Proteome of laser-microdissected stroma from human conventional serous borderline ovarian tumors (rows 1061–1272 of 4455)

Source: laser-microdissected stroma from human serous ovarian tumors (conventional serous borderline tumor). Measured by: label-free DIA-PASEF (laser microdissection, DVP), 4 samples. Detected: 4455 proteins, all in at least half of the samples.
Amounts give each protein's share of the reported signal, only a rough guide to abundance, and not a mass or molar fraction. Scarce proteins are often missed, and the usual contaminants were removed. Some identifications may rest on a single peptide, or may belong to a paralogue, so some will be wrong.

DSTN (Destrin) [P60981]: 100 ppm; TYMP (Thymidine phosphorylase) [P19971]: 100 ppm; AKR7A2 (Aflatoxin B1 aldehyde reductase member 2) [O43488]: 100 ppm; PDAP1 (28 kDa heat- and acid-stable phosphoprotein) [Q13442]: 100 ppm; EFEMP2 (EGF-containing fibulin-like extracellular matrix protein 2) [O95967]: 100 ppm; UBE2D3 (Ubiquitin-conjugating enzyme E2 D3) [P61077]: 100 ppm; AMPD2 (AMP deaminase 2) [Q01433]: 100 ppm; PSMD6 (26S proteasome non-ATPase regulatory subunit 6) [Q15008]: 100 ppm.
NDUFV1 (NADH dehydrogenase [ubiquinone] flavoprotein 1, mitochondrial) [P49821]: 100 ppm; ARPC1A (Actin-related protein 2/3 complex subunit 1A) [Q92747]: 100 ppm; IGFALS (Insulin-like growth factor-binding protein complex acid labile subunit) [P35858]: 100 ppm; TXNDC12 (Thioredoxin domain-containing protein 12) [O95881]: 100 ppm; P3H1 (Prolyl 3-hydroxylase 1) [Q32P28]: 100 ppm; LSP1 (Lymphocyte-specific protein 1) [P33241]: 100 ppm; IGKV1-6 (Immunoglobulin kappa variable 1-6) [A0A0C4DH72]: 100 ppm; POMGNT1 (Protein O-linked-mannose beta-1,2-N-acetylglucosaminyltransferase 1) [Q8WZA1]: 100 ppm.
WFS1 (Wolframin) [O76024]: 100 ppm; EIF1B/EIF1 (Eukaryotic translation initiation factor 1b) [O60739]: 100 ppm; DYNLL1/DYNLL2 (Dynein light chain 1, cytoplasmic) [P63167]: 99 ppm; SLC39A10 (Zinc transporter ZIP10) [Q9ULF5]: 99 ppm; RBBP4 (Histone-binding protein RBBP4) [Q09028]: 99 ppm; ALDH7A1 (Alpha-aminoadipic semialdehyde dehydrogenase) [P49419]: 99 ppm; GBE1 (1,4-alpha-glucan-branching enzyme) [Q04446]: 99 ppm; STAB1 (Stabilin-1) [Q9NY15]: 99 ppm.
GSPT1 (Eukaryotic peptide chain release factor GTP-binding subunit ERF3A) [P15170]: 99 ppm; PLOD3 (Multifunctional procollagen lysine hydroxylase and glycosyltransferase LH3) [O60568]: 99 ppm; C6 (Complement component C6) [P13671]: 99 ppm; ATP6V0D1 (V-type proton ATPase subunit d 1) [P61421]: 99 ppm; NOP58 (Nucleolar protein 58) [Q9Y2X3]: 99 ppm; LAMA5 (Laminin subunit alpha-5) [O15230]: 99 ppm; PREP (Prolyl endopeptidase) [P48147]: 99 ppm; TUBB8 (Tubulin beta-8 chain) [Q3ZCM7]: 99 ppm.
HDAC1/HDAC2 (Histone deacetylase 1) [Q13547]: 99 ppm; BZW1 (eIF5-mimic protein 2) [Q7L1Q6]: 99 ppm; HEBP1 (Heme-binding protein 1) [Q9NRV9]: 98 ppm; EIF3F (Eukaryotic translation initiation factor 3 subunit F) [O00303]: 98 ppm; SYNE1 (Nesprin-1) [Q8NF91]: 98 ppm; COPS4 (COP9 signalosome complex subunit 4) [Q9BT78]: 98 ppm; XPO1 (Exportin-1) [O14980]: 98 ppm; CAV1 (Caveolin-1) [Q03135]: 98 ppm.
PSME2 (Proteasome activator complex subunit 2) [Q9UL46]: 98 ppm; SRSF4 (Serine/arginine-rich splicing factor 4) [Q08170]: 97 ppm; MMP14 (Matrix metalloproteinase-14) [P50281]: 97 ppm; PUF60 (Poly(U)-binding-splicing factor PUF60) [Q9UHX1]: 97 ppm; IGKV1D-33/IGKV1-33 (Immunoglobulin kappa variable 1D-33) [P01593]: 97 ppm; ILK (Scaffold protein ILK) [Q13418]: 97 ppm; BLVRB (Flavin reductase (NADPH)) [P30043]: 97 ppm; VAPB (Vesicle-associated membrane protein-associated protein B/C) [O95292]: 97 ppm.
MRC2 (C-type mannose receptor 2) [Q9UBG0]: 97 ppm; SNRNP200 (U5 small nuclear ribonucleoprotein 200 kDa helicase) [O75643]: 96 ppm; GAR1 (H/ACA ribonucleoprotein complex subunit 1) [Q9NY12]: 96 ppm; ZFYVE26 (Zinc finger FYVE domain-containing protein 26) [Q68DK2]: 96 ppm, seen in 2 of 4; LBR (Delta(14)-sterol reductase LBR) [Q14739]: 96 ppm; USP14 (Ubiquitin carboxyl-terminal hydrolase 14) [P54578]: 96 ppm; PHGDH (D-3-phosphoglycerate dehydrogenase) [O43175]: 96 ppm; GRB2 (Growth factor receptor-bound protein 2) [P62993]: 96 ppm.
BTBD7 (BTB/POZ domain-containing protein 7) [Q9P203]: 96 ppm, seen in 3 of 4; HSD17B4 (Peroxisomal multifunctional enzyme type 2) [P51659]: 96 ppm; ENAH (Protein enabled homolog) [Q8N8S7]: 96 ppm; SLC25A5 (ADP/ATP translocase 2) [P05141]: 96 ppm; OXSR1 (Serine/threonine-protein kinase OSR1) [O95747]: 96 ppm; CRMP1 (Dihydropyrimidinase-related protein 1) [Q14194]: 96 ppm; SEMA6D (Semaphorin-6D) [Q8NFY4]: 96 ppm, seen in 2 of 4; VPS4B (Vacuolar protein sorting-associated protein 4B) [O75351]: 96 ppm.
CYB5R1 (NADH-cytochrome b5 reductase 1) [Q9UHQ9]: 96 ppm; ALDH2 (Aldehyde dehydrogenase, mitochondrial) [P05091]: 96 ppm; SART3 (Spliceosome associated factor 3, U4/U6 recycling protein) [Q15020]: 95 ppm; PPA2 (Inorganic pyrophosphatase 2, mitochondrial) [Q9H2U2]: 95 ppm; RPS23 (Small ribosomal subunit protein uS12) [P62266]: 95 ppm; LRPAP1 (Alpha-2-macroglobulin receptor-associated protein) [P30533]: 95 ppm; ATP5PB (ATP synthase peripheral stalk subunit b, mitochondrial) [P24539]: 95 ppm; APOM (Apolipoprotein M) [O95445]: 95 ppm.
RPLP1 (Large ribosomal subunit protein P1) [P05386]: 95 ppm; PAPLN (Papilin) [O95428]: 94 ppm; RCN2 (Reticulocalbin-2) [Q14257]: 94 ppm; AGR2 (Anterior gradient protein 2 homolog) [O95994]: 94 ppm; HLA-DQB1 (HLA class II histocompatibility antigen, DQ beta 1 chain) [P01920]: 94 ppm; UGDH (UDP-glucose 6-dehydrogenase) [O60701]: 94 ppm; COX6B1 (Cytochrome c oxidase subunit 6B1) [P14854]: 94 ppm; HYDIN (Hydrocephalus-inducing protein homolog) [Q4G0P3]: 94 ppm.
TOLLIP (Toll-interacting protein) [Q9H0E2]: 94 ppm; SSRP1 (FACT complex subunit SSRP1) [Q08945]: 94 ppm; CNOT3 (CCR4-NOT transcription complex subunit 3) [O75175]: 94 ppm; SLC25A1 (Tricarboxylate transport protein, mitochondrial) [P53007]: 94 ppm; MAT2B (Methionine adenosyltransferase 2 subunit beta) [Q9NZL9]: 93 ppm; PRTN3 (Myeloblastin) [P24158]: 93 ppm; TXNDC17 (Thioredoxin domain-containing protein 17) [Q9BRA2]: 93 ppm; UBE2I (SUMO-conjugating enzyme UBC9) [P63279]: 93 ppm.
PSMB5 (Proteasome subunit beta type-5) [P28074]: 93 ppm; DNAJA2 (DnaJ homolog subfamily A member 2) [O60884]: 93 ppm; ACOT1 (Acyl-coenzyme A thioesterase 1) [Q86TX2]: 93 ppm; PGM3 (Phosphoacetylglucosamine mutase) [O95394]: 93 ppm; CHCHD3 (MICOS complex subunit MIC19) [Q9NX63]: 93 ppm; GALK1 (Galactokinase) [P51570]: 93 ppm; SBDS (Ribosome maturation protein SBDS) [Q9Y3A5]: 92 ppm; FHL3 (Four and a half LIM domains protein 3) [Q13643]: 92 ppm.
HEXB (Beta-hexosaminidase subunit beta) [P07686]: 92 ppm; FKBP1A (Peptidyl-prolyl cis-trans isomerase FKBP1A) [P62942]: 92 ppm; KREMEN2 (Kremen protein 2) [Q8NCW0]: 92 ppm; MAPK3 (Mitogen-activated protein kinase 3) [P27361]: 91 ppm; SYNPO2 (Synaptopodin-2) [Q9UMS6]: 91 ppm; RPL36 (Large ribosomal subunit protein eL36) [Q9Y3U8]: 91 ppm; SIRPA (Tyrosine-protein phosphatase non-receptor type substrate 1) [P78324]: 91 ppm; NARS1 (Asparagine--tRNA ligase, cytoplasmic) [O43776]: 91 ppm.
RPL36A (Large ribosomal subunit protein eL42) [P83881]: 91 ppm; SUCLG1 (Succinate--CoA ligase [ADP/GDP-forming] subunit alpha, mitochondrial) [P53597]: 91 ppm; PTMA (Prothymosin alpha) [P06454]: 91 ppm; PLD3 (5'-3' exonuclease PLD3) [Q8IV08]: 91 ppm; ARGLU1 (Arginine and glutamate-rich protein 1) [Q9NWB6]: 90 ppm; P3H4 (Endoplasmic reticulum protein SC65) [Q92791]: 90 ppm; IGHV5-51 (Immunoglobulin heavy variable 5-51) [A0A0C4DH38]: 90 ppm; TMED2 (Transmembrane emp24 domain-containing protein 2) [Q15363]: 90 ppm.
NIT2 (Omega-amidase NIT2) [Q9NQR4]: 90 ppm; UGGT1 (UDP-glucose:glycoprotein glucosyltransferase 1) [Q9NYU2]: 89 ppm; NCLN (BOS complex subunit NCLN) [Q969V3]: 89 ppm; ALDH1L1 (Cytosolic 10-formyltetrahydrofolate dehydrogenase) [O75891]: 89 ppm, seen in 2 of 4; HPCAL1 (Hippocalcin-like protein 1) [P37235]: 89 ppm; GOT1 (Aspartate aminotransferase, cytoplasmic) [P17174]: 89 ppm; NAPRT (Nicotinate phosphoribosyltransferase) [Q6XQN6]: 89 ppm; WASL (Actin nucleation-promoting factor WASL) [O00401]: 89 ppm.
PLCH1 (1-phosphatidylinositol 4,5-bisphosphate phosphodiesterase eta-1) [Q4KWH8]: 89 ppm; LONP1 (Lon protease homolog, mitochondrial) [P36776]: 88 ppm; SYPL1 (Synaptophysin-like protein 1) [Q16563]: 88 ppm; PSMD9 (26S proteasome non-ATPase regulatory subunit 9) [O00233]: 88 ppm; NCR3 (Natural cytotoxicity triggering receptor 3) [O14931]: 88 ppm, seen in 3 of 4; CYBB (NADPH oxidase 2) [P04839]: 88 ppm; RCC2 (Protein RCC2) [Q9P258]: 88 ppm; GALE (UDP-glucose 4-epimerase) [Q14376]: 88 ppm.
H6PD (GDH/6PGL endoplasmic bifunctional protein) [O95479]: 88 ppm; HNRNPH2 (Heterogeneous nuclear ribonucleoprotein H2) [P55795]: 88 ppm; PDXK (Pyridoxal kinase) [O00764]: 88 ppm; SNRPA1 (U2 small nuclear ribonucleoprotein A') [P09661]: 88 ppm; PDLIM4 (PDZ and LIM domain protein 4) [P50479]: 88 ppm; CD209 (CD209 antigen) [Q9NNX6]: 87 ppm; RAB5A (Ras-related protein Rab-5A) [P20339]: 87 ppm; TP53I3 (Quinone oxidoreductase PIG3) [Q53FA7]: 87 ppm.
ARHGAP35 (Rho GTPase-activating protein 35) [Q9NRY4]: 87 ppm; DNM1L (Dynamin-1-like protein) [O00429]: 87 ppm; PGRMC2 (Membrane-associated progesterone receptor component 2) [O15173]: 87 ppm; SNRPA (U1 small nuclear ribonucleoprotein A) [P09012]: 87 ppm; MECP2 (Methyl-CpG-binding protein 2) [P51608]: 87 ppm; PPP3CA (Protein phosphatase 3 catalytic subunit alpha) [Q08209]: 87 ppm; COL16A1 (Collagen alpha-1(XVI) chain) [Q07092]: 87 ppm; TMEM33 (Transmembrane protein 33) [P57088]: 86 ppm.
CUL4B (Cullin-4B) [Q13620]: 86 ppm; PSMD3 (26S proteasome non-ATPase regulatory subunit 3) [O43242]: 86 ppm; MMP9 (Matrix metalloproteinase-9) [P14780]: 86 ppm; C8A (Complement component C8 alpha chain) [P07357]: 86 ppm; DPP3 (Dipeptidyl peptidase 3) [Q9NY33]: 86 ppm; PRMT5 (Protein arginine N-methyltransferase 5) [O14744]: 86 ppm; PRPF8 (Pre-mRNA-processing-splicing factor 8) [Q6P2Q9]: 86 ppm; AP2A2 (AP-2 complex subunit alpha-2) [O94973]: 86 ppm.
RBM4B/RBM4 (RNA-binding protein 4B) [Q9BQ04]: 86 ppm; EIF6 (Eukaryotic translation initiation factor 6) [P56537]: 86 ppm; MTPN (Myotrophin) [P58546]: 86 ppm; CD47 (Leukocyte surface antigen CD47) [Q08722]: 85 ppm; TM9SF2 (Transmembrane 9 superfamily member 2) [Q99805]: 85 ppm; TRAPPC3 (Trafficking protein particle complex subunit 3) [O43617]: 85 ppm; SON (Protein SON) [P18583]: 85 ppm; PI4K2B (Phosphatidylinositol 4-kinase type 2-beta) [Q8TCG2]: 85 ppm.
GFUS (GDP-L-fucose synthase) [Q13630]: 85 ppm; IGLV3-25 (Immunoglobulin lambda variable 3-25) [P01717]: 85 ppm; SMU1 (WD40 repeat-containing protein SMU1) [Q2TAY7]: 85 ppm; TSN (Translin) [Q15631]: 85 ppm; ATP5PD (ATP synthase peripheral stalk subunit d, mitochondrial) [O75947]: 85 ppm; MPRIP (Myosin phosphatase Rho-interacting protein) [Q6WCQ1]: 84 ppm; LSM3 (U6 snRNA-associated Sm-like protein LSm3) [P62310]: 84 ppm; VWF (von Willebrand factor) [P04275]: 84 ppm.
STAT1 (Signal transducer and activator of transcription 1-alpha/beta) [P42224]: 84 ppm; QARS1 (Glutamine--tRNA ligase) [P47897]: 84 ppm; FABP3 (Fatty acid-binding protein, heart) [P05413]: 84 ppm; TCEAL5/TCEAL3 (Transcription elongation factor A protein-like 5) [Q5H9L2]: 84 ppm; UFL1 (E3 UFM1-protein ligase 1) [O94874]: 84 ppm; STOML2 (Stomatin-like protein 2, mitochondrial) [Q9UJZ1]: 84 ppm; SMS (Spermine synthase) [P52788]: 84 ppm; SCD5 (Stearoyl-CoA desaturase 5) [Q86SK9]: 84 ppm.
UPF1 (Regulator of nonsense transcripts 1) [Q92900]: 83 ppm; ECHDC1 (Ethylmalonyl-CoA decarboxylase) [Q9NTX5]: 83 ppm; TOP2B (DNA topoisomerase 2-beta) [Q02880]: 83 ppm; APEH (Acylamino-acid-releasing enzyme) [P13798]: 83 ppm; PMVK (Phosphomevalonate kinase) [Q15126]: 83 ppm; DPM3 (Dolichol-phosphate mannosyltransferase subunit 3) [Q9P2X0]: 83 ppm; ADAR (Double-stranded RNA-specific adenosine deaminase) [P55265]: 83 ppm; ARHGAP21 (Rho GTPase-activating protein 21) [Q5T5U3]: 83 ppm.
ANKRD24 (Ankyrin repeat domain-containing protein 24) [Q8TF21]: 83 ppm; OGDH (2-oxoglutarate dehydrogenase complex component E1) [Q02218]: 83 ppm; PLPBP (Pyridoxal phosphate homeostasis protein) [O94903]: 83 ppm; S100A13 (Protein S100-A13) [Q99584]: 83 ppm; ECM1 (Extracellular matrix protein 1) [Q16610]: 82 ppm; RELA (Transcription factor p65) [Q04206]: 82 ppm; RAB18 (Ras-related protein Rab-18) [Q9NP72]: 82 ppm; UFC1 (Ubiquitin-fold modifier-conjugating enzyme 1) [Q9Y3C8]: 82 ppm.
THUMPD1 (THUMP domain-containing protein 1) [Q9NXG2]: 82 ppm; TNPO1 (Transportin-1) [Q92973]: 82 ppm; DPP7 (Dipeptidyl peptidase 2) [Q9UHL4]: 82 ppm; NOLC1 (Nucleolar and coiled-body phosphoprotein 1) [Q14978]: 82 ppm; CCDC13 (Coiled-coil domain-containing protein 13) [Q8IYE1]: 82 ppm; DNPEP (Aspartyl aminopeptidase) [Q9ULA0]: 82 ppm; CAPG (Macrophage-capping protein) [P40121]: 81 ppm; SDHA (Succinate dehydrogenase [ubiquinone] flavoprotein subunit, mitochondrial) [P31040]: 81 ppm.
ABHD12 (Lysophosphatidylserine lipase ABHD12) [Q8N2K0]: 81 ppm; GSTM1 (Glutathione S-transferase Mu 1) [P09488]: 81 ppm; HADH (Hydroxyacyl-coenzyme A dehydrogenase, mitochondrial) [Q16836]: 81 ppm; RAD50 (DNA repair protein RAD50) [Q92878]: 81 ppm; ACIN1 (Apoptotic chromatin condensation inducer in the nucleus) [Q9UKV3]: 81 ppm; MESD (LRP chaperone MESD) [Q14696]: 81 ppm; XPNPEP1 (Xaa-Pro aminopeptidase 1) [Q9NQW7]: 80 ppm; ZNF324/ZNF324B (Zinc finger protein 324A) [O75467]: 80 ppm, seen in 3 of 4.
GMPS (GMP synthase [glutamine-hydrolyzing]) [P49915]: 80 ppm; CHID1 (Chitinase domain-containing protein 1) [Q9BWS9]: 80 ppm; CROCC (Rootletin) [Q5TZA2]: 80 ppm; ITGA1 (Integrin alpha-1) [P56199]: 80 ppm.